# Glycine max GLYMA_08G115100 – Tubulin alpha chain

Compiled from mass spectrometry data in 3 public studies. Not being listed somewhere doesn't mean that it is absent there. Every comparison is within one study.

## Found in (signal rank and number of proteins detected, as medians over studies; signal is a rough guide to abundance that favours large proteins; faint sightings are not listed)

  leaf	#130 of 1300 (2 studies, 100 to 150)
  leaf (Glycine max with Tetranychus urticae)	#170 of 840 (1 study)
  tofu	#850 of 1300 (1 study)

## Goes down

  Tetranychus urticae infestation (21 days) vs not infested — leaves of soybean plants (Glycine max) — 2.6x (n=3)